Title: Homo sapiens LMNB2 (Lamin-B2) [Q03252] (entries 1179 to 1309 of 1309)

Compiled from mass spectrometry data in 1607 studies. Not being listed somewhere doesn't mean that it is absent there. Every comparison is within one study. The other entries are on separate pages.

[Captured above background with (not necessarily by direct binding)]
  EdU-labelled nascent chromatin capture vs no-EdU control [EdU-labelled nascent chromatin captured by iPOC from human U2OS cells]: 5.1x (n=6)
  GFP-TPX2 pull-down vs GFP alone [anti-GFP pull-downs from human U2OS cells]: 2.9x (n=3)
  TRF2 ChIP vs IgG ChIP [anti-telomere-factor ChIP pull-downs of crosslinked chromatin from human U2OS cells]: 3.1x (n=4)
  TRF2 ChIP vs IgG ChIP [anti-TRF2 ChIP from crosslinked human U2OS cells vs anti-IgG ChIP from crosslinked human U2OS cells]: 3.1x (n=4)
  MCL1 pull-down vs control IgG, in control siRNA cells [immunoprecipitates from human U2OS cells]: 39x (n=3)

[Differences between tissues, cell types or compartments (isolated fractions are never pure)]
  late vs early endosomes, infected without amphotericin B [Homo sapiens A549 cells]: 3.3x higher (n=3)
  primary adipocytes vs stromal vascular fraction [Homo sapiens]: 6x lower (n=7)
  anion exchange early peak vs protein extract [guanidine-HCl extracts of thoracic aortic aneurysm tissue from patients]: 3.4x higher (n=3)
  anion exchange late peak vs early peak [guanidine-HCl extracts of thoracic aortic aneurysm tissue from patients]: 2.3x lower (n=3)
  heparin cation exchange peak vs protein extract [guanidine-HCl extracts of thoracic aortic aneurysm tissue from patients]: 2.9x higher (n=4)
  CAF secretome vs colorectal cancer cell secretome [Homo sapiens culture medium]: 1.4x lower (n=9)
  nucleus vs cytosol, resting cells [Homo sapiens CD4+ T cells]: 10x higher (n=3)
  crus II vs lobules I-IV [Homo sapiens]: 2.6x higher (n=5, technical repeats)
  artery vs adjacent parenchyma, non-demented control [Homo sapiens]: 2.3x higher (n=4)
  isolated cerebral vessels vs bulk cortical tissue [cortical brain tissue of healthy adult humans]: 2.6x higher (n=4)
  nucleus vs cytoplasm in mock-infected cells [Homo sapiens cultured cells]: 350x higher (n=4)
  supermeres vs extracellular vesicle pellet, 2D culture [conditioned medium of human DiFi colorectal cancer cells]: quantified only in Supermere 2D (n=3)
  supermeres vs extracellular vesicle pellet, 3D culture [conditioned medium of human DiFi colorectal cancer cells]: 12x higher (n=3)
  FOXJ1-positive vs FOXJ1-negative epithelium [laser-microdissected epithelial cells from human fallopian tube lesions and high-grade serous carcinoma]: 1.5x lower (n=25)
  fibroblastic foci vs IPF alveoli [laser-capture microdissected formalin-fixed lung tissue from humans]: 2.1x lower (n=12)
  fibroblasts vs iPSCs [Homo sapiens]: 1.5x higher (n=3)
  nuclear vs cytoplasmic fraction, mock-infected [Homo sapiens foreskin fibroblasts]: 310x higher (n=3)
  nuclear fraction vs cytoplasmic fraction [Homo sapiens HEK293F cells]: 88x higher (n=4)
  microsomes vs cell lysate [human HEK293T cells expressing cleavable epitope-tagged REEP5]: 2.4x higher (n=3)
  hepatic stellate cells vs hepatocytes [Homo sapiens]: 3.3x higher (n=3)
  HUVECs vs iPSCs [Homo sapiens]: 1.8x lower (n=3)
  hiPS cells vs HEK293 cells, both carrying inducible KRAB-dCas9 [Homo sapiens]: 1.6x higher (n=3)
  neurites vs somata, wild-type ZNF804A [Homo sapiens iPSC-derived cortical neurons]: 2.8x lower (n=5)
  liver sinusoidal endothelial cells vs hepatocytes [Homo sapiens]: 3.7x higher (n=3)
  MoVes vs small EVs [extracellular vesicles from human MDA-MB-231 breast cancer cells]: 1.8x higher (n=3)
  monocytes vs CD8+ T cells [Homo sapiens]: 3.5x lower (n=4)
  nucleus vs cytosol [human neural stem cells]: 10x higher (n=4)
  hSYN1::dTomato+ neurons vs SOX2::EGFP+ progenitors at day 40 [Homo sapiens]: 1.4x higher (n=3)
  PC3 vs 22RV1 cells, both vehicle controls in full medium [Homo sapiens]: 2.1x higher (n=2)
  SCC-25 cells vs HSC-6 cells [Homo sapiens]: 3.7x lower (n=3)
  skull vs pelvis [Homo sapiens]: 1.9x higher (n=15)
  small extracellular vesicles vs cell lysate [human SW480 colorectal cancer cells]: quantified only in SW480 lysate (n=3)
  small membrane-bound remnants vs cell lysate [human SW620 colorectal cancer cells]: quantified only in SW620 lysate (n=3)
  visceral vs subcutaneous adipose tissue [Homo sapiens]: 1.6x higher (n=32)
  whole adipose tissue vs stromal vascular fraction [Homo sapiens]: 1.7x lower (n=7)

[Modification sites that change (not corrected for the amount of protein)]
  K298 acetylation (Q03252): HDAC3 knockout with catalytically inactive HDAC3 vs wild type [human HAP1 cells]: 1.8x higher (n=3)
  S246 phosphorylation (Q03252): 30 min anti-IgM stimulation vs unstimulated, both with DMSO solvent [human BL-2 Burkitt lymphoma cells]: 3.3x higher (n=2)
  S301 phosphorylation (Q03252): 10% serum (10 min) vs untreated [human HaCaT cells]: 27x higher (n=4)
  S316 phosphorylation (Q03252): 4 days vs 0 min of differentiation [human pluripotent stem cells differentiating into cerebral organoids]: 1.8x higher (n=4)
  S316 phosphorylation (Q03252): 8 days vs 0 min of differentiation [human pluripotent stem cells differentiating into cerebral organoids]: 1.9x higher (n=4)
  S37 phosphorylation (Q03252): hypoxia and glucose deprivation vs normoxia and glucose-replete [human 5637 bladder cancer cells]: 6.3x lower (n=3)
  S37 phosphorylation (Q03252): HBSS starvation (1 h) vs fed DMEM [human A549 cells]: 1.6x lower (n=6)
  S37 phosphorylation (Q03252): vincristine vs untreated [human BE(2)-C MYCN-amplified neuroblastoma cells]: 5.7x higher (n=3)
  S37 phosphorylation (Q03252): 10% serum (10 min) vs untreated [human cardiac myocytes (HCM) in culture]: 2.2x higher (n=4)
  S37 phosphorylation (Q03252): VEGFA (15 min) vs untreated [human coronary artery endothelial cells in culture]: 2.1x higher (n=4)
  S37 phosphorylation (Q03252): 10% serum (10 min) vs untreated [human DLD-1 cells]: 1.5x higher (n=4)
  S37 phosphorylation (Q03252): orthochromatic stage vs polychromatophilic stage [FACS-sorted erythroid cells from in vitro differentiation of human CD34+ hematopoietic stem and progenitor cells]: 4.6x lower (n=4)
  S37 phosphorylation (Q03252): MRTX1257 (24 h) vs DMSO [human NCI-H358 lung cancer cells]: 1.6x lower (n=4)
  S37 phosphorylation (Q03252): advanced heart failure vs non-failing control [left ventricle myocardium of adult humans]: 2.2x higher (n=8)
  S37 phosphorylation (Q03252): FGF4 (1 h) vs untreated [human MCF-7 breast cancer cells]: 1.7x higher (n=3)
  S37 phosphorylation (Q03252): 500 nM HSND80 (24 h) vs DMSO [human MDA-MB-231 breast cancer cells]: 2.1x lower (n=4)
  S37 phosphorylation (Q03252): vvDD-IL2 vaccinia virus infection vs mock [human PANC-1 pancreatic carcinoma cells]: 1.5x lower (n=4)
  S37 phosphorylation (Q03252): DYRK1B-SFB overexpression (doxycycline, 36 h) vs DYRK1B control line [human RPE1 epithelial cells]: 1.4x lower (n=2)
  S37 phosphorylation (Q03252): DYRK1A(WT)-SFB overexpression vs parental [human RPE-1 retinal pigment epithelial cells]: 1.5x lower (n=4)
  S37 phosphorylation (Q03252): kinase-dead DYRK1A(K188R)-SFB vs wild-type DYRK1A-SFB overexpression [human RPE-1 retinal pigment epithelial cells]: 1.4x higher (n=4)
  S37 phosphorylation (Q03252): MRTX1257 (24 h) vs DMSO [human SW837 colorectal cancer cells]: 1.4x lower (n=4)
  S37 phosphorylation (Q03252): hypoxia and glucose deprivation vs normoxia and glucose-replete [human T24 bladder cancer cells]: 1.9x lower (n=3)
  S37 phosphorylation (Q03252): 10 µM ALGERNON (72 h) vs untreated [human U251 glioblastoma cells]: 2x higher (n=4)
  S405 phosphorylation (Q03252): vincristine vs untreated [human BE(2)-C MYCN-amplified neuroblastoma cells]: 2.6x higher (n=3)
  S405 phosphorylation (Q03252): 4 days vs 0 min of differentiation [human pluripotent stem cells differentiating into cerebral organoids]: 1.3x higher (n=4)
  S407 phosphorylation (Q03252): vincristine vs untreated [human BE(2)-C MYCN-amplified neuroblastoma cells]: 2.8x higher (n=3)
  S409 phosphorylation (Q03252): 8 days vs 0 min of differentiation [human pluripotent stem cells differentiating into cerebral organoids]: 1.5x higher (n=4)
  S419 phosphorylation (Q03252): HBSS starvation (1 h) vs fed DMEM [human A549 cells]: 1.6x lower (n=6)
  S419 phosphorylation (Q03252): 10% serum (10 min) vs untreated [human cardiac myocytes (HCM) in culture]: 1.5x higher (n=4)
  S419 phosphorylation (Q03252): 10% serum (10 min) vs untreated [human HaCaT cells]: 99x higher (n=4)
  S419 phosphorylation (Q03252): 10% serum (10 min) vs untreated [human ML-1 cells]: 77x higher (n=4)
  S419 phosphorylation (Q03252): DYRK1B-SFB overexpression (doxycycline, 36 h) vs DYRK1B control line [human RPE1 epithelial cells]: 1.6x higher (n=2)
  S419 phosphorylation (Q03252): DYRK1A(WT)-SFB overexpression vs parental [human RPE-1 retinal pigment epithelial cells]: 1.6x lower (n=4)
  S419 phosphorylation (Q03252): SCF (8 min) vs untreated [human skin-derived mast cells cultured from skin]: 3.9x higher (n=3)
  S419 phosphorylation (Q03252): lipid-tethered Siglec-9 glycopolypeptide vs vehicle, both with LPS for 5 min [CMAS knockout THP-1 macrophages stimulated with LPS]: 1.3x higher (n=3)
  S420 phosphorylation (Q03252): hypoxia and glucose deprivation vs normoxia and glucose-replete [human 5637 bladder cancer cells]: 2.4x lower (n=3)
  S420 phosphorylation (Q03252): 10% serum (10 min) vs untreated [human cardiac myocytes (HCM) in culture]: 28x lower (n=4)
  S420 phosphorylation (Q03252): USP7 inhibitor (2 h) vs untreated [human retinal pigment epithelial cells]: 1.5x lower (n=3)
  S420 phosphorylation (Q03252): USP7 inhibitor (4 h) vs untreated [human retinal pigment epithelial cells]: 1.7x lower (n=2)
  S420 phosphorylation (Q03252): DYRK1B-SFB overexpression (doxycycline, 36 h) vs DYRK1B control line [human RPE1 epithelial cells]: 1.4x higher (n=2)
  S420 phosphorylation (Q03252): 1 day vs 0 min of differentiation [human pluripotent stem cells differentiating into cerebral organoids]: 1.6x higher (n=4)
  S420 phosphorylation (Q03252): 4 days vs 0 min of differentiation [human pluripotent stem cells differentiating into cerebral organoids]: 3.4x higher (n=4)
  S420 phosphorylation (Q03252): 8 days vs 0 min of differentiation [human pluripotent stem cells differentiating into cerebral organoids]: 2.9x higher (n=4)
  S420 phosphorylation (Q03252): MRTX1257 (72 h) vs DMSO [human SW837 colorectal cancer cells]: 1.4x lower (n=4)
  S420 phosphorylation (Q03252): hypoxia and glucose deprivation vs normoxia and glucose-replete [human T24 bladder cancer cells]: 2.3x lower (n=3)
  S421 phosphorylation (J9JID7): CT45 siRNA vs control siRNA, carboplatin [human 59M ovarian cancer cells]: 2.6x higher (n=4)
  S421 phosphorylation (Q03252): USP7 inhibitor (4 h) vs untreated [human retinal pigment epithelial cells]: 1.3x lower (n=2)
  S421 phosphorylation (Q03252): DYRK1A(WT)-SFB overexpression vs parental [human RPE-1 retinal pigment epithelial cells]: 1.6x lower (n=4)
  S421 phosphorylation (Q03252): 4 days vs 0 min of differentiation [human pluripotent stem cells differentiating into cerebral organoids]: 2.5x higher (n=4)
  S421 phosphorylation (Q03252): 8 days vs 0 min of differentiation [human pluripotent stem cells differentiating into cerebral organoids]: 2x higher (n=4)
  S422 phosphorylation (Q03252): hypoxia and glucose deprivation vs normoxia and glucose-replete [human 5637 bladder cancer cells]: 2.8x lower (n=3)
  S422 phosphorylation (Q03252): HBSS starvation (1 h) vs fed DMEM [human A549 cells]: 1.6x lower (n=6)
  S422 phosphorylation (Q03252): vincristine vs untreated [human BE(2)-C MYCN-amplified neuroblastoma cells]: 2.4x higher (n=3)
  S422 phosphorylation (Q03252): DYRK1A(WT)-SFB overexpression vs parental [human RPE-1 retinal pigment epithelial cells]: 1.4x lower (n=4)
  S424 phosphorylation (Q03252): activation for 6 h vs unstimulated [human Jurkat T cells]: 2.2x higher (n=3)
  S424 phosphorylation (Q03252): DYRK1A(WT)-SFB overexpression vs parental [human RPE-1 retinal pigment epithelial cells]: 1.3x lower (n=4)
  S424 phosphorylation (Q03252): LB-100 (4 µM, 12 h) vs untreated [human SW-480 colorectal adenocarcinoma cells]: 2.1x lower (n=4)
  S426 phosphorylation (Q03252): copanlisib plus subasumstat (24 h) vs vehicle control (24 h) [human pancreatic ductal adenocarcinoma cells]: 1.5x lower (n=3)
  S426 phosphorylation (Q03252): 4 days vs 0 min of differentiation [human pluripotent stem cells differentiating into cerebral organoids]: 1.5x higher (n=4)
  S426 phosphorylation (Q03252): 10 µM ALGERNON (72 h) vs untreated [human U251 glioblastoma cells]: 1.6x higher (n=4)
  S497 phosphorylation (Q03252): 10% serum (10 min) vs untreated [human ML-1 cells]: 3.2x lower (n=4)
  S5 phosphorylation (Q03252): MRTX1257 (72 h) vs DMSO [human NCI-H358 lung cancer cells]: 1.3x higher (n=4)
  S5 phosphorylation (J9JID7): cisplatin for 24 h vs untreated, V5-CT45 cells [human OVCAR5 ovarian cancer cells]: 2.7x lower (n=4)
  S5 phosphorylation (Q03252): okadaic acid vs untreated [human retinal pigment epithelial cells]: 1.3x lower (n=3)
  S5 phosphorylation (Q03252): DYRK1A(WT)-SFB overexpression vs parental [human RPE-1 retinal pigment epithelial cells]: 1.3x lower (n=4)
  S5 phosphorylation (Q03252): LB-100 (4 µM, 12 h) vs untreated [human SW-480 colorectal adenocarcinoma cells]: 1.9x lower (n=4)
  T23 phosphorylation (Q03252): 10% serum (10 min) vs untreated [human DLD-1 cells]: 1.5x higher (n=4)
  T34 phosphorylation (Q03252): vincristine vs untreated [human BE(2)-C MYCN-amplified neuroblastoma cells]: 6.5x higher (n=3)
  T34 phosphorylation (Q03252): 30 min anti-IgM stimulation vs unstimulated, both with DMSO solvent [human BL-2 Burkitt lymphoma cells]: 1.8x higher (n=2)
  T34 phosphorylation (Q03252): 10% serum (10 min) vs untreated [human cardiac myocytes (HCM) in culture]: 2.3x higher (n=4)
  T34 phosphorylation (Q03252): VEGFA (15 min) vs untreated [human coronary artery endothelial cells in culture]: 2.5x higher (n=4)
  T34 phosphorylation (Q03252): 10% serum (10 min) vs untreated [human DLD-1 cells]: 2.1x higher (n=4)
  T34 phosphorylation (Q03252): orthochromatic stage vs polychromatophilic stage [FACS-sorted erythroid cells from in vitro differentiation of human CD34+ hematopoietic stem and progenitor cells]: 4.5x lower (n=4)
  T34 phosphorylation (Q03252): MRTX1257 (24 h) vs DMSO [human NCI-H358 lung cancer cells]: 1.5x lower (n=4)
  T34 phosphorylation (Q03252): FGF4 (1 h) vs untreated [human MCF-7 breast cancer cells]: 1.7x higher (n=3)
  T34 phosphorylation (Q03252): lapatinib (24 h) vs DMSO [human OE19 oesophageal adenocarcinoma cells]: 2x lower (n=3)
  T34 phosphorylation (Q03252): DYRK1B-SFB overexpression (doxycycline, 36 h) vs DYRK1B control line [human RPE1 epithelial cells]: 1.4x lower (n=2)
  T34 phosphorylation (Q03252): DYRK1A(WT)-SFB overexpression vs parental [human RPE-1 retinal pigment epithelial cells]: 3.3x higher (n=4)
  T34 phosphorylation (Q03252): kinase-dead DYRK1A(K188R)-SFB vs wild-type DYRK1A-SFB overexpression [human RPE-1 retinal pigment epithelial cells]: 4.6x lower (n=4)
  T34 phosphorylation (Q03252): differentiated adipocytes (solvent) vs preadipocytes [differentiated human SGBS adipocytes at day 12 vs human SGBS preadipocytes]: quantified only in preadipocytes (n=4)
  T34 phosphorylation (Q03252): SCF (8 min) vs untreated [human skin-derived mast cells cultured from skin]: 2.8x higher (n=3)
  T34 phosphorylation (Q03252): SCF (30 min) vs untreated [human skin-derived mast cells cultured from skin]: 8.2x higher (n=3)
  T34 phosphorylation (Q03252): SCF (8 min) vs untreated [human skin-derived mast cells cultured from foreskin tissue]: 2.8x higher (n=3)
  T34 phosphorylation (Q03252): SCF (30 min) vs untreated [human skin-derived mast cells cultured from foreskin tissue]: 8.2x higher (n=3)
  T34 phosphorylation (Q03252): 8 days vs 0 min of differentiation [human pluripotent stem cells differentiating into cerebral organoids]: 1.5x higher (n=4)
  T34 phosphorylation (Q03252): 10 µM ALGERNON (72 h) vs untreated [human U251 glioblastoma cells]: 2x higher (n=4)
  T34 and/or S37 phosphorylation (J9JID7): CT45 siRNA vs control siRNA, untreated [human 59M ovarian cancer cells]: 1.7x higher (n=4)
  T34 and/or S37 phosphorylation (Q03252): monkeypox virus infection (12 h) vs mock [human foreskin fibroblast HFF-1 cells]: 1.9x lower (n=5)
  T34 and/or S37 phosphorylation (Q03252): doxycycline-induced KRAS G12D vs vehicle [human iPSC-derived alveolar epithelial type 2 cells carrying doxycycline-inducible KRAS G12D]: 1.3x lower (n=4)
  T428 phosphorylation (Q03252): DYRK1A(WT)-SFB overexpression vs parental [human RPE-1 retinal pigment epithelial cells]: 1.5x lower (n=4)
  Y319 phosphotyrosine (Q03252): ETC-159 (56 h) vs vehicle [orthotopic xenograft tumours of human HPAF-II pancreatic cancer cells in NSG mice]: quantified only in vehicle (n=5)